## Lipids in spent serum-free medium from Chinese hamster ovary DG44 cultures (negative ion mode)

Chinese hamster ovary (CHO) DG44 cells are a dihydrofolate reductase-deficient line used as a host for recombinant protein production. This is medium collected after CHO DG44 cells had grown in a serum-free production culture with no added lipid supplement. The medium was analysed by reversed-phase liquid chromatography and mass spectrometry with negative ionisation, which detects free fatty acids and sphingolipids well.

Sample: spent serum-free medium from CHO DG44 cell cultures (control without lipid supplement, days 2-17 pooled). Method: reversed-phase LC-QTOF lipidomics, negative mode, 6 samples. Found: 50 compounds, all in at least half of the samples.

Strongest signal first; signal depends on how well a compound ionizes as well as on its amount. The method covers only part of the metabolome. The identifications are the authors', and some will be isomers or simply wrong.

Rank	Metabolite
1	FA 18:0
2	Cer 34:1;O2
3	PE O-34:2 or PE P-34:1
4	Cer 42:1;O2
5	FA 16:0
6	Cer 42:2
7	FA 18:1
8	PE O-36:2 or PE P-36:1
9	Cer 40:1;O2
10	SM 34:1;O2
11	PC 36:1
12	Cer 34:0;O2
13	GlcCer 42:1;O2
14	PE 34:1
15	Cer 36:1;O2
16	FA 24:0
17	GlcCer 40:1;O2
18	PC 36:2
19	GlcCer 42:2
20	SM 42:2
21	FA 20:0
22	FA 17:0
23	FA 14:0
24	PC P-34:0 or PC O-34:1
25	SM 34:0
26	SM 40:1;O2
27	Cer 42:0;O2
28	Cer 40:0;O2
29	Cer 32:1;O2
30	Cer 38:1
31	FA 16:1
32	Cer 34:2;O2
33	PC 32:0
34	SM 36:1;O2
35	FA 22:0
36	Cer 40:2;O2
37	FA 24:1
38	PE O-34:2
39	SM 32:1;O2
40	FA 15:0
41	FA 26:0
42	PC O-34:2
43	SM 34:2;O2
44	FA 20:1
45	FA 22:1
46	PC 38:2
47	LPC 16:0
48	LPC 18:0
49	PC 32:2
50	GlcCer 38:1;O2

Free stearic acid (FA 18:0) gives by far the strongest signal, followed by ceramides such as Cer 34:1;O2 and Cer 42:1;O2, an ether-linked phosphatidylethanolamine (PE O-34:2 or PE P-34:1) and palmitic acid. Saturated long-chain fatty acids are also a common background from plasticware, so part of the free fatty acid signal may not come from the cells. Signal intensity differs between lipid classes, so intensities are not a direct measure of relative amounts.